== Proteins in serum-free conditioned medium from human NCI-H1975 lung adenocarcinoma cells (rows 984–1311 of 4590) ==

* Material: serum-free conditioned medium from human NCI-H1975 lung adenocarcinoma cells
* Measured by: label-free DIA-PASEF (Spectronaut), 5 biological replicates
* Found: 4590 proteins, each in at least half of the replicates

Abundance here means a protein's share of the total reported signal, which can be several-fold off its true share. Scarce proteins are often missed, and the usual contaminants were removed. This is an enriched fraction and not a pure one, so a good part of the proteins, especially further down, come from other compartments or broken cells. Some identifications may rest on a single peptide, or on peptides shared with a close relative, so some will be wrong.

984. PSMC3 — 150 ppm
985. MAN2A1 — 150 ppm
986. EPDR1 — 150 ppm
987. RPL27 — 150 ppm
988. PBDC1 — 150 ppm
989. CAB39 — 150 ppm
990. AMIGO2 — 150 ppm
991. ENAH — 150 ppm
992. SNX12 — 150 ppm
993. HNRNPDL — 150 ppm
994. SH3GL1 — 150 ppm
995. COL7A1 — 150 ppm
996. DCTN3 — 150 ppm
997. RPS27L — 150 ppm
998. PFDN4 — 150 ppm
999. LACTB2 — 150 ppm
1000. CD63 — 150 ppm
1001. CTNNB1 — 150 ppm
1002. API5 — 150 ppm
1003. EIF3L — 150 ppm
1004. NAGA — 150 ppm
1005. NES — 150 ppm
1006. IL18 — 150 ppm
1007. GCNT2 — 150 ppm
1008. CFAP20 — 150 ppm
1009. F10 — 150 ppm
1010. GSTK1 — 140 ppm
1011. TRAP1 — 140 ppm
1012. NOMO3/NOMO1/NOMO2 — 140 ppm
1013. PDCD5 — 140 ppm
1014. TIPRL — 140 ppm
1015. POGLUT3 — 140 ppm, found in 3 of 5
1016. TLN1 — 140 ppm
1017. LSM3 — 140 ppm, found in 4 of 5
1018. LSM6 — 140 ppm
1019. PSMD14 — 140 ppm
1020. PIK3IP1 — 140 ppm
1021. BZW2 — 140 ppm
1022. RPL8 — 140 ppm
1023. RALA — 140 ppm
1024. PLXNB2 — 140 ppm
1025. CFI — 140 ppm
1026. HMOX1 — 140 ppm
1027. STUB1 — 140 ppm
1028. EIF4G2 — 140 ppm
1029. TACSTD2 — 140 ppm
1030. EWSR1 — 140 ppm
1031. MAT2B — 140 ppm
1032. RTCB — 140 ppm
1033. PRPS1 — 140 ppm
1034. SPP1 — 140 ppm
1035. DCTN2 — 140 ppm
1036. CHLSN — 140 ppm
1037. ELAVL1 — 140 ppm
1038. CAPRIN1 — 140 ppm
1039. NMT1 — 140 ppm
1040. OLFML2A — 140 ppm
1041. HEBP2 — 140 ppm
1042. EPHA7 — 140 ppm
1043. ENSA — 140 ppm
1044. ARCN1 — 140 ppm
1045. HMGB2 — 140 ppm
1046. RPL15 — 140 ppm
1047. VTA1 — 140 ppm
1048. TTLL12 — 140 ppm
1049. CPNE1 — 140 ppm
1050. DENR — 140 ppm
1051. ARL8A/ARL8B — 140 ppm
1052. GLB1 — 140 ppm
1053. GALNS — 140 ppm
1054. MCM4 — 140 ppm
1055. ACO1 — 140 ppm
1056. CSTF2 — 140 ppm
1057. TUFM — 140 ppm
1058. DTYMK — 140 ppm
1059. RPL23 — 140 ppm
1060. RHEB — 140 ppm
1061. RCC2 — 140 ppm
1062. BLM — 140 ppm
1063. HMGN3 — 140 ppm
1064. ARF5 — 140 ppm
1065. HNRNPM — 140 ppm
1066. VBP1 — 140 ppm
1067. CCDC168 — 140 ppm
1068. NENF — 140 ppm
1069. PSMC5 — 140 ppm
1070. SLC1A5 — 140 ppm
1071. SOD3 — 140 ppm
1072. CAPN1 — 140 ppm
1073. CUTC — 140 ppm
1074. IGF2BP1 — 140 ppm
1075. DHX15 — 140 ppm
1076. NUDCD2 — 140 ppm
1077. PLS1 — 140 ppm
1078. SH3BGRL — 130 ppm
1079. PSMA2 — 130 ppm
1080. YAP1 — 130 ppm
1081. SNX2 — 130 ppm
1082. GNG10 — 130 ppm
1083. SUGT1 — 130 ppm
1084. PIN1 — 130 ppm
1085. WDR12 — 130 ppm
1086. PSMD1 — 130 ppm
1087. ARSA — 130 ppm
1088. UBA6 — 130 ppm
1089. MGP — 130 ppm
1090. METRNL — 130 ppm
1091. PSMD4 — 130 ppm
1092. DPP9 — 130 ppm
1093. PPIAL4G — 130 ppm, found in 4 of 5
1094. CPSF1 — 130 ppm
1095. BPIFB1 — 130 ppm, found in 3 of 5
1096. EIF4A3 — 130 ppm
1097. CDK2 — 130 ppm
1098. PMM2 — 130 ppm
1099. NAA10 — 130 ppm
1100. PRKACA — 130 ppm
1101. LAMP1 — 130 ppm
1102. HNRNPU — 130 ppm
1103. ILF2 — 130 ppm
1104. PTGFRN — 130 ppm
1105. UBLCP1 — 130 ppm
1106. HAPLN1 — 130 ppm, found in 4 of 5
1107. ECHS1 — 130 ppm
1108. CHST14 — 130 ppm
1109. TNPO1 — 130 ppm
1110. FAM161A — 130 ppm, found in 4 of 5
1111. CPSF6 — 130 ppm
1112. LSM12 — 130 ppm
1113. ZNF207 — 130 ppm
1114. SARNP — 130 ppm
1115. ISG15 — 130 ppm
1116. RPL35 — 130 ppm
1117. IGFBP3 — 130 ppm
1118. MELTF — 130 ppm
1119. ANXA7 — 130 ppm
1120. VWA1 — 130 ppm
1121. SARS1 — 130 ppm
1122. PDXK — 120 ppm
1123. NOTCH2 — 120 ppm
1124. APOE — 120 ppm
1125. UBE2E3 — 120 ppm
1126. QARS1 — 120 ppm
1127. ATXN2L — 120 ppm
1128. NRAS — 120 ppm
1129. ACY1 — 120 ppm
1130. UBE2A — 120 ppm
1131. QNG1 — 120 ppm
1132. RNASE1 — 120 ppm
1133. GART — 120 ppm
1134. C1RL — 120 ppm
1135. TIMP4 — 120 ppm
1136. GYG1 — 120 ppm
1137. IPO9 — 120 ppm
1138. AREG — 120 ppm
1139. CHMP2A — 120 ppm
1140. TBL1X — 120 ppm
1141. GNA11 — 120 ppm
1142. HFM1 — 120 ppm, found in 3 of 5
1143. PPP1CA — 120 ppm
1144. RMDN1 — 120 ppm
1145. CMPK1 — 120 ppm
1146. B4GALT5 — 120 ppm
1147. CANX — 120 ppm
1148. MICB — 120 ppm
1149. SEMA3C — 120 ppm
1150. DNAJB11 — 120 ppm
1151. SF3A2 — 120 ppm
1152. RPL27A — 120 ppm
1153. NME2P1 — 120 ppm
1154. RAB2A — 120 ppm
1155. BCCIP — 120 ppm
1156. IFI35 — 120 ppm
1157. ADI1 — 120 ppm
1158. GRPEL1 — 120 ppm
1159. SERPINA3 — 120 ppm
1160. CDCP1 — 120 ppm
1161. ACAA2 — 120 ppm
1162. GNAI1 — 120 ppm
1163. MCM7 — 120 ppm
1164. RPS11 — 120 ppm
1165. ABI1 — 120 ppm
1166. SNRPB — 120 ppm
1167. SLC38A10 — 120 ppm
1168. YBX3 — 120 ppm
1169. DNM2 — 120 ppm
1170. LRRC59 — 120 ppm
1171. SNU13 — 120 ppm
1172. PHF5A — 120 ppm
1173. ACAT1 — 120 ppm
1174. QDPR — 120 ppm
1175. UBE2V2 — 120 ppm
1176. GMFG — 120 ppm
1177. RRM2 — 120 ppm
1178. HNRNPA3 — 120 ppm
1179. MOCS2 — 110 ppm
1180. GABARAPL2 — 110 ppm
1181. RPL7L1 — 110 ppm
1182. CPS1 — 110 ppm
1183. AP1G1 — 110 ppm
1184. AIP — 110 ppm
1185. HSPA13 — 110 ppm
1186. TCEA1 — 110 ppm
1187. GALE — 110 ppm
1188. EIF3C — 110 ppm
1189. MCM5 — 110 ppm
1190. TK1 — 110 ppm
1191. PRC1 — 110 ppm
1192. JAG1 — 110 ppm
1193. ACTR1A — 110 ppm
1194. PAK2 — 110 ppm
1195. SAFB2 — 110 ppm
1196. LAD1 — 110 ppm
1197. CLDN7 — 110 ppm
1198. DDX21 — 110 ppm
1199. PIK3C3 — 110 ppm
1200. EIF2S2 — 110 ppm
1201. ADM — 110 ppm
1202. CT45A8/CT45A9/CT45A2 — 110 ppm
1203. GBE1 — 110 ppm
1204. SLC16A3 — 110 ppm
1205. LARS1 — 110 ppm
1206. PSG3 — 110 ppm
1207. LMCD1 — 110 ppm
1208. FHL2 — 110 ppm
1209. TIMM13 — 110 ppm
1210. NUDT21 — 110 ppm
1211. LYPLAL1 — 110 ppm
1212. PSMC4 — 110 ppm
1213. NAE1 — 110 ppm
1214. PPP1CB — 110 ppm
1215. PITHD1 — 110 ppm
1216. OGDH — 110 ppm
1217. PGF — 110 ppm
1218. NUP93 — 110 ppm
1219. CPD — 110 ppm
1220. PRKAR2A — 110 ppm
1221. SCRN1 — 110 ppm
1222. OGFR — 110 ppm
1223. RAC2 — 110 ppm
1224. PDLIM7 — 110 ppm
1225. FBLN1 — 110 ppm, found in 4 of 5
1226. IRF2BPL — 110 ppm
1227. MCM3 — 110 ppm
1228. DFFA — 110 ppm
1229. RSF1 — 110 ppm
1230. TSNAX — 110 ppm
1231. QSOX2 — 110 ppm
1232. FAU — 110 ppm
1233. EIF3K — 110 ppm
1234. GMPPB — 110 ppm
1235. TJP2 — 110 ppm
1236. HIBADH — 110 ppm
1237. PSG9 — 110 ppm
1238. DNAJB1 — 110 ppm
1239. LAMA3 — 110 ppm
1240. EIF3D — 110 ppm
1241. SEC24C — 110 ppm
1242. PMM1 — 110 ppm
1243. PABPC4 — 110 ppm
1244. CCDC6 — 110 ppm
1245. RPL36 — 110 ppm
1246. EPRS1 — 110 ppm
1247. CARM1 — 110 ppm
1248. UBA5 — 100 ppm
1249. GSTZ1 — 100 ppm
1250. MARCKSL1 — 100 ppm
1251. UCHL5 — 100 ppm
1252. MANF — 100 ppm
1253. HMGB3 — 100 ppm
1254. IFITM3 — 100 ppm
1255. CLUH — 100 ppm
1256. RPL10 — 100 ppm
1257. EFNB2 — 100 ppm
1258. NUDT4B — 100 ppm
1259. SEC31A — 100 ppm
1260. EPCAM — 100 ppm
1261. RBBP7 — 100 ppm
1262. CIAO1 — 100 ppm
1263. ATPAF2 — 100 ppm, found in 4 of 5
1264. PDGFC — 100 ppm
1265. RPL19 — 100 ppm
1266. CHST11 — 100 ppm
1267. CPE — 100 ppm
1268. RPL3 — 100 ppm
1269. SERPINB7 — 100 ppm
1270. SEC13 — 100 ppm
1271. EFTUD2 — 100 ppm
1272. ATIC — 100 ppm
1273. MVD — 100 ppm
1274. CARHSP1 — 100 ppm
1275. ACOT7 — 100 ppm
1276. CA12 — 100 ppm
1277. UFD1 — 100 ppm
1278. DNAJA2 — 100 ppm
1279. DIAPH1 — 100 ppm
1280. ARHGAP1 — 100 ppm
1281. ADISSP — 100 ppm
1282. COPB1 — 100 ppm
1283. PCDH7 — 100 ppm
1284. DDX46 — 100 ppm
1285. TGM2 — 100 ppm
1286. COX5B — 100 ppm
1287. RSL1D1 — 100 ppm
1288. CKS2 — 100 ppm
1289. NAA15 — 100 ppm
1290. SERPINH1 — 100 ppm
1291. TRAPPC3 — 100 ppm
1292. PPP2R2A — 100 ppm
1293. PAPSS1 — 100 ppm
1294. MYO1B — 99 ppm
1295. COL3A1 — 99 ppm
1296. STYK1 — 99 ppm, found in 3 of 5
1297. SUMF2 — 99 ppm
1298. GUSB — 99 ppm
1299. KTN1 — 98 ppm
1300. MEMO1 — 98 ppm
1301. GCSH — 98 ppm
1302. HCFC1 — 98 ppm
1303. BLMH — 98 ppm
1304. CNN3 — 98 ppm
1305. METRN — 98 ppm
1306. NPTX2 — 98 ppm
1307. FLYWCH2 — 98 ppm
1308. CNP — 98 ppm
1309. CZIB — 98 ppm
1310. PPP3CC — 97 ppm
1311. ZNF722/ZNF320/ZNF729/… — 97 ppm